**Drosophila melanogaster CSN1b – COP9 signalosome complex subunit 1b**

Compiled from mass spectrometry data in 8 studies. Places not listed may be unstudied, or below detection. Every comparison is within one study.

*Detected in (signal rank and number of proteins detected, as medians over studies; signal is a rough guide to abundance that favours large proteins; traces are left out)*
• preblastoderm embryo extract: no. 770 of 2500 (1 study)
• head: no. 2300 of 5800 (2 studies, 1900 to 2700)
• larva: no. 2400 of 5100 (2 studies, 2400 to 2500)
• whole body: no. 2400 of 4900 (2 studies, 2200 to 2600)
• testis: no. 2700 of 5700 (1 study)
• S2R+ cells: no. 2600 of 4200 (1 study)
• prepupa: no. 3800 of 6900 (1 study)